Homo sapiens GDI1 (Rab GDP dissociation inhibitor alpha) (entries 1 to 257 of 1288)

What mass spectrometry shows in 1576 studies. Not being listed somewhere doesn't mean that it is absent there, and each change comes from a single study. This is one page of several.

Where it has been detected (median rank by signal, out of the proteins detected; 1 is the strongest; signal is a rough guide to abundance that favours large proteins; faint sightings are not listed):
• premotor cortex: #31 of 3700 (1 study)
• CA1 region of hippocampus: #43 of 5300 (1 study)
• differentiated neural progenitor cells: #47 of 5900 (1 study)
• entorhinal cortex: #43 of 4800 (1 study)
• iPSC-derived cortical neurons: #48 of 5500 (2 studies, 23 to 74)
• perirhinal cortex: #48 of 4900 (1 study)
• middle temporal gyrus: #48 of 3200 (1 study)
• olfactory bulb: #46 of 3000 (2 studies, 33 to 60)
• hippocampus: #56 of 4100 (4 studies, 46 to 67)
• brainstem: #55 of 4000 (1 study)
• sensorimotor cortex: #50 of 3200 (1 study)
• dorsolateral prefrontal cortex: #48 of 2800 (1 study)
• subplate: #26 of 830 (1 study)
• substantia nigra: #52 of 3200 (4 studies, 39 to 170)
• high-grade glioma: #54 of 3500 (2 studies, 49 to 60)
• prefrontal cortex: #38 of 1600 (3 studies, 19 to 80)
• cortical neurons: #44 of 2200 (1 study)
• hippocampal graft (Homo sapiens with Mus musculus): #89 of 7600 (1 study)
• frontal cortex: #60 of 3500 (6 studies, 33 to 120)
• striatum: #30 of 840 (1 study)
• iPSC-derived dopaminergic neurons: #100 of 8800 (1 study)
• neurons: #86 of 5800 (1 study)
• cerebral cortex: #77 of 4600 (6 studies, 40 to 110)
• amygdala: #49 of 1700 (1 study)
• temporal cortex: #82 of 4800 (2 studies, 71 to 94)
• dentate gyrus: #84 of 4900 (1 study)
• white matter: #58 of 2000 (6 studies, 43 to 170)
• cerebellum: #79 of 3700 (5 studies, 28 to 120)
• cortical organoids: #90 of 4800 (5 studies, 48 to 340)
• temporal lobe: #80 of 3800 (1 study)
• induced neurons: #100 of 5900 (5 studies, 42 to 280)
• cerebellar white matter: #40 of 890 (1 study)
• glioblastoma tumor: #76 of 3100 (1 study)
• differentiated neurons: #80 of 3200 (1 study)
• dorsal subventricular zone: #40 of 770 (1 study)
• lateral ganglionic eminence: #40 of 770 (1 study)
• double-positive cells: #110 of 5800 (1 study)
• medulla oblongata: #82 of 2900 (1 study)
• pancreatic β-like cell spheroids: #74 of 2400 (1 study)
• occipital cortex: #95 of 3800 (1 study)
• iPSC-derived midbrain dopaminergic neurons: #130 of 6800 (2 studies, 75 to 180)
• brain: #97 of 3800 (7 studies, 38 to 120)
• spinal cord: #46 of 820 (1 study)
• Purkinje cells: #94 of 3400 (1 study)
• iPSC-derived neuronal cells: #140 of 7600 (1 study)
• cerebellar cortex: #58 of 1100 (2 studies, 38 to 77)
• pheochromocytoma cells: #100 of 3600 (1 study)
• medulloblastoma: #150 of 7700 (2 studies, 92 to 220)
• medial ganglionic eminence: #54 of 760 (1 study)
• brain organoids (Homo sapiens with Oropouche virus): #150 of 5200 (1 study)
• patient-derived glioblastoma cells: #130 of 4100 (1 study)
• COR-L24 cells: #200 of 8500 (1 study)
• germinal vesicle oocytes: #170 of 6000 (1 study)
• frontal lobe: #120 of 3000 (1 study)
• HFFF-TERT fibroblasts (Homo sapiens with human cytomegalovirus): #170 of 5800 (1 study)
• parietal cortex: #140 of 3700 (1 study)
• brainstem organoids: #130 of 3000 (1 study)
• cerebral organoids: #180 of 5400 (9 studies, middle half 130 to 270)
• retina: #160 of 4100 (2 studies, 140 to 180)
• pluripotent stem cell-derived neurons: #160 of 4100 (1 study)
• medulloblastoma tumor: #230 of 8300 (1 study)
• midbrain organoids: #170 of 4400 (2 studies, 51 to 280)
• retinal pigment epithelium: #210 of 7100 (1 study)
• iPSC-derived neural cells: #240 of 8300 (1 study)
• HFFF2 cells: #210 of 6700 (1 study)
• cortical plate: #130 of 2600 (1 study)
• iPSC-derived neural stem cells (Homo sapiens with Zika virus): #100 of 1500 (1 study)
• lens: #82 of 880 (2 studies, 48 to 120)
• iPSC-derived neurons: #230 of 6800 (6 studies, 61 to 1600)
• NB1 cells: #250 of 8300 (2 studies, 240 to 270)
• telencephalic organoids: #210 of 5900 (1 study)
• stem cell-derived cardiomyocyte aggregates: #180 of 4000 (1 study)
• HFFF-TERT fibroblasts (Homo sapiens with Human betaherpesvirus 5): #240 of 7000 (2 studies, 230 to 240)
• motor cortex: #160 of 3000 (1 study)
• TT cells: #260 of 8100 (1 study)
• HFFF2 cells (Homo sapiens with Human betaherpesvirus 5): #240 of 6800 (1 study)
• paraganglioma: #170 of 3500 (1 study)
• 2-cell embryo: #230 of 6100 (1 study)
• fibroblasts (Homo sapiens with human cytomegalovirus): #240 of 6600 (1 study)
• blastocyst: #230 of 5800 (1 study)
• LGG275 astrocytoma cells: #230 of 5300 (1 study)
• SW1990 cells: #270 of 7000 (1 study)
• fibroblasts (Homo sapiens with Murine respirovirus): #280 of 7300 (1 study)
• brain parenchyma: #78 of 570 (1 study)
• MO3.13 cells: #150 of 1800 (4 studies, 67 to 940)
• trigeminal ganglion: #160 of 2300 (1 study)
• SH-SY5Y cells: #290 of 7100 (16 studies, middle half 220 to 480)
• BJ fibroblasts: #180 of 2500 (1 study)
• THP-1 macrophages (Homo sapiens with Vaccinia virus): #300 of 7200 (1 study)
• mammary epithelial and breast cancer cell lines: #230 of 4300 (1 study)
• neuroepithelial stem cells: #200 of 3200 (1 study)
• HFFF-TERT fibroblasts (Homo sapiens with Vaccinia virus): #320 of 6900 (2 studies, 290 to 340)
• MRC-5 cells (Homo sapiens with Simian adenovirus Y25 with Severe acute respiratory syndrome coronavirus 2): #290 of 5900 (1 study)
• ReN-derived astrocytes: #180 of 2300 (1 study)
• differentiated SH-SY5Y cells: #140 of 1300 (1 study)
• HFFF-TERT fibroblasts: #340 of 6900 (2 studies, 290 to 380)
• neural progenitor cells: #310 of 5700 (5 studies, 74 to 950)
• cartilage: #100 of 620 (1 study)
• NCI-H929 cells: #390 of 8500 (1 study)
• craniopharyngioma: #260 of 3600 (1 study)
• prostate cancer organoids: #370 of 7100 (1 study)
• glioblastoma stem cells: #260 of 3400 (1 study)
• skeletal muscle organoids: #140 of 920 (1 study)
• BE(2)-C cells: #340 of 5400 (2 studies, 180 to 500)
• MAST109 cells: #430 of 8700 (1 study)
• testis: #290 of 3900 (2 studies, 170 to 420)
• glioblastoma: #280 of 3400 (8 studies, middle half 73 to 550)
• brain capillary: #94 of 390 (1 study)
• lymph node perfusate: #180 of 1500 (1 study)
• cartilage chondrocytes: #270 of 3100 (1 study)
• glioma stem cells: #400 of 7000 (3 studies, 370 to 460)
• dental pulp: #150 of 870 (1 study)
• blood platelets: #250 of 2600 (4 studies, 200 to 360)
• nasal epithelium ALI culture: #330 of 4300 (1 study)
• soleus muscle: #350 of 4700 (2 studies, 220 to 470)
• carotid artery: #240 of 2200 (1 study)
• CHLA-266 cells: #270 of 2700 (1 study)
• adipose tissue mast cells: #280 of 3000 (1 study)
• memory T cells: #390 of 5500 (1 study)
• GAMG cells: #440 of 7000 (2 studies, 270 to 600)
• KCNR cells: #500 of 8700 (1 study)
• iPSC-derived astrocytes (Homo sapiens with JC polyomavirus): #460 of 7600 (1 study)
• skin mast cells: #290 of 2900 (1 study)
• LPS141 cells: #440 of 6600 (1 study)
• articular chondrocytes: #460 of 7200 (1 study)
• Panc-1 cells: #410 of 5600 (8 studies, middle half 290 to 510)
• placenta barrier model: #470 of 7000 (1 study)
• nasal epithelium ALI culture (Homo sapiens with Severe acute respiratory syndrome coronavirus 2): #370 of 4300 (1 study)
• CD4+CCR6+ T cells: #400 of 5000 (1 study)
• choroid plexus organoids: #450 of 6300 (1 study)
• leukemic stem/progenitor cells: #500 of 7800 (1 study)
• MRC-5 cells: #340 of 3500 (3 studies, 270 to 370)
• Mast97 cells: #540 of 8700 (1 study)
• diffuse intrinsic pontine glioma cells: #300 of 2600 (1 study)
• mature monocyte-derived dendritic cells (Homo sapiens with human herpesvirus 1): #360 of 3800 (1 study)
• IMR-32 cells: #330 of 3200 (1 study)
• mitral valve: #250 of 1900 (2 studies, 190 to 310)
• cerebral thrombus: #140 of 530 (1 study)
• mature monocyte-derived dendritic cells: #360 of 3800 (1 study)
• anterior lens capsule: #440 of 5500 (1 study)
• LX-2 cells: #510 of 7300 (2 studies, 370 to 650)
• SU-DIPGXIII cells: #310 of 2600 (1 study)
• HEK293A cells: #400 of 4400 (1 study)
• monocyte-derived mature dendritic cells (Homo sapiens with Human alphaherpesvirus 1): #380 of 3900 (1 study)
• trophoblast stem cells: #400 of 4400 (1 study)
• SNU-475 cells: #200 of 1000 (1 study)
• LM2 cells: #530 of 7400 (1 study)
• mobilized peripheral blood CD34+ cells: #560 of 8300 (1 study)
• MKL-1 cells (Homo sapiens with Merkel cell polyomavirus): #390 of 3900 (1 study)
• olfactory mucosa: #360 of 3300 (1 study)
• pancreatic cancer cell lines: #370 of 3500 (1 study)
• cholangiocytes: #540 of 7500 (1 study)
• WaGa cells (Homo sapiens with Merkel cell polyomavirus): #400 of 4200 (1 study)
• synovial fibroblasts: #490 of 6000 (1 study)
• BT-549 cells: #490 of 5900 (4 studies, 65 to 1200)
• monocyte-derived mature dendritic cells: #400 of 3900 (1 study)
• cerebral arteries: #130 of 430 (1 study)
• monocyte-derived mature dendritic cells (Homo sapiens with Human alphaherpesvirus 2): #400 of 3900 (1 study)
• iPSC-derived skeletal muscle cells: #220 of 1200 (1 study)
• SK-N-BE(2)-C cells: #450 of 4700 (1 study)
• mature monocyte-derived dendritic cells (Homo sapiens with human herpesvirus 2): #410 of 3800 (1 study)
• pancreatic neuroendocrine neoplasm: #550 of 7000 (1 study)
• small airway: #340 of 2600 (1 study)
• olfactory neuroepithelial cells: #360 of 2900 (1 study)
• endometrium: #420 of 4000 (1 study)
• lentoid bodies: #630 of 8700 (1 study)
• H1299 cells: #580 of 7300 (3 studies, 110 to 1300)
• infrarenal aorta: #330 of 2300 (1 study)
• femoral artery: #420 of 3600 (1 study)
• HEK293 Flp-In cells: #630 of 8400 (1 study)
• SNU-C5 cells (Homo sapiens with Escherichia coli): #660 of 9100 (1 study)
• MCF7 and T47D cells: #600 of 7400 (1 study)
• oocytes: #300 of 1900 (1 study)
• adrenal gland: #550 of 6300 (3 studies, 290 to 1000)
• endometrial stromal cells: #250 of 1300 (1 study)
• melanoma: #610 of 7300 (3 studies, 440 to 1900)
• iris: #380 of 2800 (1 study)
• seminal vesicle: #310 of 1800 (1 study)
• right atrium: #530 of 5200 (2 studies, 520 to 540)
• PANC-1 and stellate cell co-culture: #350 of 2200 (1 study)
• BJ-5ta cells: #600 of 6400 (1 study)
• SNU-C5 cells: #670 of 8000 (1 study)
• naive T cells: #550 of 5400 (1 study)
• platelets: #420 of 3100 (7 studies, 190 to 580)
• left atrium: #540 of 5300 (1 study)
• bone marrow mesenchymal stromal cells: #520 of 4800 (2 studies, 390 to 650)
• epiretinal membrane: #260 of 1200 (1 study)
• ovary: #470 of 3600 (2 studies, 350 to 580)
• aortic valve: #480 of 3800 (1 study)
• iPSC-derived midbrain progenitor cells: #640 of 6700 (1 study)
• left ventricle: #560 of 5000 (3 studies, 470 to 730)
• H226 cells: #440 of 3100 (1 study)
• pancreatic islets: #550 of 4700 (3 studies, 520 to 1700)
• semen: #340 of 1800 (1 study)
• seminal plasma: #230 of 780 (1 study)
• SK-N-BE(2) cells (Homo sapiens with Human alphaherpesvirus 3): #610 of 5600 (1 study)
• Hs68 cells: #280 of 1200 (1 study)
• iPSC-derived astrocytes: #680 of 6800 (3 studies, 130 to 2800)
• A549 cells (Homo sapiens with Simian adenovirus Y25 with Severe acute respiratory syndrome coronavirus 2): #660 of 6400 (1 study)
• neural stem cells: #760 of 8400 (2 studies, 480 to 1000)
• adrenal medulla: #410 of 2400 (1 study)
• PeTa cells: #500 of 3700 (1 study)
• BT12 cells: #400 of 2400 (1 study)
• MNT-1 cells: #640 of 5800 (2 studies, 610 to 660)
• Ewing sarcoma cells: #720 of 7300 (1 study)
• urinary bladder: #470 of 3100 (2 studies, 260 to 680)
• liver metastasis: #710 of 7000 (1 study)
• 1321N1 cells: #890 of 11000 (1 study)
• lung tumor: #590 of 4700 (5 studies, 290 to 1500)
• Flp-In 293 cells: #750 of 7700 (1 study)
• K029A cells: #700 of 6600 (1 study)
• breast tumor: #520 of 3700 (8 studies, middle half 400 to 790)
• skeletal muscle myotubes: #510 of 3400 (2 studies, 410 to 610)
• UPMM2 cells: #480 of 3000 (1 study)
• A549-hACE2 cells (Homo sapiens with Severe acute respiratory syndrome coronavirus 2): #720 of 6700 (1 study)
• Panc 10.05 cells: #650 of 5500 (1 study)
• A673 cells: #680 of 5900 (2 studies, 550 to 800)
• left ventricle myocardium: #460 of 2700 (2 studies, 330 to 600)
• QBI-293 cells: #750 of 7000 (1 study)
• blood neutrophils: #560 of 3800 (9 studies, middle half 520 to 830)
• vestibular schwannoma: #210 of 530 (1 study)
• cancer-associated fibroblasts: #740 of 6700 (2 studies, 560 to 910)
• PC-3 and PC-3M cells: #460 of 2600 (1 study)
• coronary artery smooth muscle cells: #540 of 3600 (2 studies, 510 to 580)
• tumor-associated macrophages: #620 of 4700 (2 studies, 560 to 670)
• pancreatic stellate cells: #460 of 2600 (2 studies, 230 to 690)
• NCI-H660 cells: #880 of 9500 (1 study)
• neural stem cell spheroids: #470 of 2600 (1 study)
• patient-derived tumoroids: #740 of 6600 (1 study)
• OPM-2 cells: #820 of 8100 (1 study)
• right ventricle myocardium: #470 of 2600 (1 study)
• aortic smooth muscle cells: #660 of 5300 (1 study)
• dermal interstitial fluid: #330 of 1300 (1 study)
• trophectoderm stem cells: #500 of 3000 (1 study)
• PC-3 cells: #700 of 5800 (10 studies, middle half 660 to 800)
• dental pulp stem cells: #610 of 4400 (1 study)
• A549-hACE2 cells: #760 of 6700 (1 study)
• astrocytes: #590 of 4000 (3 studies, 450 to 1400)
• heart left ventricle: #590 of 4000 (4 studies, 320 to 870)
• cardiac endothelial cells: #860 of 8400 (1 study)
• WI-38 cells: #470 of 2500 (1 study)
• U251 cells: #690 of 5400 (3 studies, 410 to 980)
• SaOS-2 cells: #690 of 5400 (2 studies, 220 to 1200)
• SEM cells: #850 of 8100 (1 study)
• ABC-1 cells: #540 of 3300 (1 study)
• honeycomb cyst airway: #560 of 3500 (1 study)
• prostate: #480 of 2500 (4 studies, 350 to 920)
• lung adenocarcinoma cells: #710 of 5600 (3 studies, 670 to 1100)
• liver endothelial cells: #870 of 8400 (1 study)
• AsPC-1 cells: #600 of 4000 (3 studies, 550 to 750)
• tonsil: #570 of 3600 (2 studies, 520 to 630)
• Merkel cell carcinoma xenograft tumor (Homo sapiens with Mus musculus): #990 of 11000 (1 study)
• HUVEC-CS cells: #740 of 5900 (1 study)
• colon submucosa/wall: #530 of 3000 (1 study)
• meninges: #510 of 2800 (2 studies, 140 to 870)
• HCA2 fibroblasts: #430 of 2000 (1 study)
• kidney tubulointerstitium: #800 of 6800 (1 study)